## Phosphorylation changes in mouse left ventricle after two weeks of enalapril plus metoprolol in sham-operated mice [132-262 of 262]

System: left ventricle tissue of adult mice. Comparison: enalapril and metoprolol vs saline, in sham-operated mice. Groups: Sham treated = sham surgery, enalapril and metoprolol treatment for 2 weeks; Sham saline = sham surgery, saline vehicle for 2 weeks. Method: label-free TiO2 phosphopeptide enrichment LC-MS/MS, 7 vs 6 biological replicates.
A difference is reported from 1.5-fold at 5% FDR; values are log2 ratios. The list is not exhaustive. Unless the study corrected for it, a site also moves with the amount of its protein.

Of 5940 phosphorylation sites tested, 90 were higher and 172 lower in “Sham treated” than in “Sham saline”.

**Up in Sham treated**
gene	residue	protein_id	name	log2_ratio	same_direction_in
Arhgef17	S906	Q80U35	Rho guanine nucleotide exchange factor 17	+1.0	7/7
Ehbp1l1	T448	Q99MS7	EH domain-binding protein 1-like protein 1	+1.0	7/7
Alpk3	T545	Q924C5	Alpha-protein kinase 3	+1.0	7/7
Ank3	S1795	G5E8K5	Ankyrin-3	+1.0	7/7
Sorbs1	S261	Q62417	Sorbin and SH3 domain-containing protein 1	+1.0	6/6
Efhd2	S74	Q9D8Y0	EF-hand domain-containing protein D2	+1.0	7/7
Clasp1	S1088	Q80TV8	CLIP-associating protein 1	+0.9	7/7
Pacs1	T502	Q8K212	Phosphofurin acidic cluster sorting protein 1	+0.9	7/7
Cdk13	S368	Q69ZA1	Cyclin-dependent kinase 13	+0.9	5/5
Synpo	S854	Q8CC35	Synaptopodin	+0.9	7/7
Prkab2	S183	Q6PAM0	5'-AMP-activated protein kinase subunit beta-2	+0.9	7/7
Abl2	S621	Q4JIM5	Tyrosine-protein kinase ABL2	+0.9	7/7
Ranbp2	S2505	Q9ERU9	E3 SUMO-protein ligase RanBP2	+0.9	7/7
Pcm1	S69	Q9R0L6	Pericentriolar material 1 protein	+0.9	7/7
Speg	S614	Q62407	Striated muscle-specific serine/threonine-protein kinase	+0.9	7/7
Pphln1	S219	Q8K2H1	Periphilin-1	+0.8	7/7
Hs1bp3	S3	Q3TC93	HCLS1-binding protein 3	+0.8	7/7
Appl1	S401	Q8K3H0	DCC-interacting protein 13-alpha	+0.8	7/7
Fcho2	S387	Q3UQN2	F-BAR domain only protein 2	+0.8	7/7
Septin9	S85	Q80UG5	Septin-9	+0.8	6/6
Irs1	S1097	P35569	Insulin receptor substrate 1	+0.8	7/7
Naca	S1583	P70670	Nascent polypeptide-associated complex subunit alpha, muscle-specific form	+0.8	7/7
Cavin2	S288	Q63918	Caveolae-associated protein 2	+0.8	7/7
Slc16a1	S477	P53986	Monocarboxylate transporter 1	+0.7	7/7
Parvb	S8	Q9ES46	Beta-parvin	+0.7	7/7

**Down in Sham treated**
gene	residue	accession	protein_name	log2_ratio	same_direction_in
CEFIP	S954	D3Z1D3	Cardiac-enriched FHL2-interacting protein	-1.5	6/6
Cacnb2	S200	Q8CC27	Voltage-dependent L-type calcium channel subunit beta-2	-1.5	7/7
Arhgef2	S646	Q60875	Rho guanine nucleotide exchange factor 2	-1.5	7/7
Slc4a4	T254	O88343	Electrogenic sodium bicarbonate cotransporter 1	-1.5	6/6
Hbs1l	S150	Q69ZS7	HBS1-like protein	-1.5	6/6
Mavs	S152	Q8VCF0	Mitochondrial antiviral-signaling protein	-1.5	7/7
Arhgef7	S776	Q9ES28	Rho guanine nucleotide exchange factor 7	-1.5	7/7
Otud3	S306	B1AZ99	OTU domain-containing protein 3	-1.5	5/5
Srp14	S45	P16254	Signal recognition particle 14 kDa protein	-1.5	7/7
Limch1	S493	Q3UH68	LIM and calponin homology domains-containing protein 1	-1.5	6/7
Dennd4c	S987	A6H8H2	DENN domain-containing protein 4C	-1.5	7/7
Kif21a	S855	Q9QXL2	Kinesin-like protein KIF21A	-1.4	6/6
Myom1	S1036	Q62234	Myomesin-1	-1.4	7/7
Plin5	S292	Q8BVZ1	Perilipin-5	-1.4	7/7
Cavin1	S302	O54724	Caveolae-associated protein 1	-1.4	4/4
Ank2	S3850	Q8C8R3	Ankyrin-2	-1.4	2/2
Cc2d1b	S455	Q8BRN9	Coiled-coil and C2 domain-containing protein 1B	-1.4	2/2
Fgd1	S135	P52734	FYVE, RhoGEF and PH domain-containing protein 1	-1.4	3/3
Hdgfl2	S450	Q3UMU9	Hepatoma-derived growth factor-related protein 2	-1.4	6/6
Prag1	S131	Q571I4	Inactive tyrosine-protein kinase PRAG1	-1.4	2/2
Clcc1	S433	Q99LI2	Chloride channel CLIC-like protein 1	-1.4	5/5
Xirp1	S295	O70373	Xin actin-binding repeat-containing protein 1	-1.4	7/7
Fadd	S41	Q61160	FAS-associated death domain protein	-1.4	7/7
Cmya5	S155	Q70KF4	Cardiomyopathy-associated protein 5	-1.4	4/4
Ssr3	S105	Q9DCF9	Translocon-associated protein subunit gamma	-1.3	5/5
Tsc2	S1365	Q61037	Tuberin	-1.3	4/4
Mtus1	S1143	Q5HZI1	Microtubule-associated tumor suppressor 1 homolog	-1.3	4/4
Stim2	S697	P83093	Stromal interaction molecule 2	-1.3	7/7
Pde3a	S310	Q9Z0X4	cGMP-inhibited 3',5'-cyclic phosphodiesterase 3A	-1.3	7/7
Nes	S728	Q6P5H2	Nestin	-1.3	6/6
Sorbs2	S239	Q3UTJ2	Sorbin and SH3 domain-containing protein 2	-1.3	5/5
Gys1	S711	Q9Z1E4	Glycogen [starch] synthase, muscle	-1.3	7/7
Pfkl	S775	P12382	ATP-dependent 6-phosphofructokinase, liver type	-1.3	7/7
Cttn	S113	Q60598	Src substrate cortactin	-1.3	6/6
Ehbp1l1	S888	Q99MS7	EH domain-binding protein 1-like protein 1	-1.3	4/4
Jph2	S504	Q9ET78	Junctophilin-2	-1.3	7/7
Hspb1	S15	P14602	Heat shock protein beta-1	-1.3	7/7
Capzb	S263	P47757	F-actin-capping protein subunit beta	-1.3	7/7
Afdn	S1795	Q9QZQ1	Afadin	-1.3	7/7
Lnpk	S411	Q7TQ95	Endoplasmic reticulum junction formation protein lunapark	-1.3	7/7
Svil	S857	Q8K4L3	Supervillin	-1.2	6/6
Ark2n	S66	Q8BH50	Protein ARK2N	-1.2	7/7
Mlxipl	S196	Q99MZ3	Carbohydrate-responsive element-binding protein	-1.2	3/3
Mast2	S149	Q60592	Microtubule-associated serine/threonine-protein kinase 2	-1.2	7/7
Pde8a	S452	O88502	High affinity cAMP-specific and IBMX-insensitive 3',5'-cyclic phosphodiesterase 8A	-1.2	7/7
Tpd52	S175	Q62393	Tumor protein D52	-1.2	5/5
Tbc1d4	S817	Q8BYJ6	TBC1 domain family member 4	-1.2	7/7
Flnc	S2625	Q8VHX6	Filamin-C	-1.2	7/7
Mkrn2	S365	Q9ERV1	E3 ubiquitin-protein ligase makorin-2	-1.2	7/7
Snx1	S188	Q9WV80	Sorting nexin-1	-1.2	6/6
Tln1	S1225	P26039	Talin-1	-1.2	6/6
Gps1	T459	Q99LD4	COP9 signalosome complex subunit 1	-1.2	6/6
Phka2	S1015	Q8BWJ3	Phosphorylase b kinase regulatory subunit alpha, liver isoform	-1.2	5/5
Jmy	S701	Q9QXM1	Junction-mediating and -regulatory protein	-1.2	4/4
Pacs2	S319	Q3V3Q7	Phosphofurin acidic cluster sorting protein 2	-1.1	6/6
Oxr1	S201	Q4KMM3	Oxidation resistance protein 1	-1.1	6/6
Serbp1	S329	Q9CY58	SERPINE1 mRNA-binding protein 1	-1.1	7/7
Ctnnb1	S552	Q02248	Catenin beta-1	-1.1	6/6
Nelfe	S51	P19426	Negative elongation factor E	-1.1	3/3
Cavin1	T304	O54724	Caveolae-associated protein 1	-1.1	6/6
Slain2	S392	Q8CI08	SLAIN motif-containing protein 2	-1.1	5/5
Naca	S442	P70670	Nascent polypeptide-associated complex subunit alpha, muscle-specific form	-1.1	7/7
Mast2	S1194	Q60592	Microtubule-associated serine/threonine-protein kinase 2	-1.1	7/7
Map7d1	S454	A2AJI0	MAP7 domain-containing protein 1	-1.1	3/3
Mib2	S251	Q8R516	E3 ubiquitin-protein ligase MIB2	-1.1	3/3
Cbx5	S93	Q61686	Chromobox protein homolog 5	-1.1	6/6
Sorbs2	S339	Q3UTJ2	Sorbin and SH3 domain-containing protein 2	-1.1	7/7
Tacc2	S265	Q9JJG0	Transforming acidic coiled-coil-containing protein 2	-1.1	5/5
Mapk3	Y205	Q63844	Mitogen-activated protein kinase 3	-1.1	7/7
Gys1	S728	Q9Z1E4	Glycogen [starch] synthase, muscle	-1.1	7/7
Bad	S155	Q61337	Bcl2-associated agonist of cell death	-1.1	7/7
Grb14	S370	Q9JLM9	Growth factor receptor-bound protein 14	-1.1	6/6
Dach1	T571	Q9QYB2	Dachshund homolog 1	-1.1	3/3
Q922M7	S193	Q922M7	Ashwin	-1.0	6/6
Zc3h11a	S743	Q6NZF1	Zinc finger CCCH domain-containing protein 11A	-1.0	5/5
Mtor	S1261	Q9JLN9	Serine/threonine-protein kinase mTOR	-1.0	6/6
Xirp1	S208	O70373	Xin actin-binding repeat-containing protein 1	-1.0	7/7
Rmdn3	S46	Q3UJU9	Regulator of microtubule dynamics protein 3	-1.0	5/5
Cmya5	S3080	Q70KF4	Cardiomyopathy-associated protein 5	-1.0	7/7
Scn5a	S539	Q9JJV9	Sodium channel protein type 5 subunit alpha	-1.0	7/7
Rgcc	S97	Q9DBX1	Regulator of cell cycle RGCC	-1.0	7/7
Sec16a	S2101	E9QAT4	Protein transport protein Sec16A	-1.0	7/7
CEFIP	S876	D3Z1D3	Cardiac-enriched FHL2-interacting protein	-1.0	7/7
Mmp10	S132	O55123	Stromelysin-2	-1.0	4/4
Nck1	S85	Q99M51	SH2/SH3 adapter protein Nck1	-1.0	7/7
Ark2n	S69	Q8BH50	Protein ARK2N	-1.0	7/7
Limch1	S201	Q3UH68	LIM and calponin homology domains-containing protein 1	-1.0	7/7
Nexn	S244	Q7TPW1	Nexilin	-0.9	6/6
Pcdh12	S902	O55134	Protocadherin-12	-0.9	5/5
Map7d1	S115	A2AJI0	MAP7 domain-containing protein 1	-0.9	7/7
Sorbs2	S1097	Q3UTJ2	Sorbin and SH3 domain-containing protein 2	-0.9	6/6
Hspa12b	S29	Q9CZJ2	Heat shock 70 kDa protein 12B	-0.9	7/7
Nos3	S632	P70313	Nitric oxide synthase 3	-0.9	5/5
Ppp1r10	S313	Q80W00	Serine/threonine-protein phosphatase 1 regulatory subunit 10	-0.9	4/4
Slc9a1	S707	Q61165	Sodium/hydrogen exchanger 1	-0.9	6/6
Myom1	S165	Q62234	Myomesin-1	-0.9	7/7
Nop56	S554	Q9D6Z1	Nucleolar protein 56	-0.9	7/7
Exoc8	S28	Q6PGF7	Exocyst complex component 8	-0.9	5/5
Osbp	S380	Q3B7Z2	Oxysterol-binding protein 1	-0.9	7/7
Mcrip2	S82	Q9CQB2	MAPK regulated corepressor interacting protein 2	-0.8	7/7
Arhgap21	S1656	Q6DFV3	Rho GTPase-activating protein 21	-0.8	6/6
Cacna1c	S1650	Q01815	Voltage-dependent L-type calcium channel subunit alpha-1C	-0.8	7/7
Golga5	S153	Q9QYE6	Golgin subfamily A member 5	-0.8	6/6
Nes	S731	Q6P5H2	Nestin	-0.8	7/7
Tnks1bp1	S1375	P58871	182 kDa tankyrase-1-binding protein	-0.8	7/7
Styxl2	S966	Q148W8	Serine/threonine/tyrosine-interacting-like protein 2	-0.7	7/7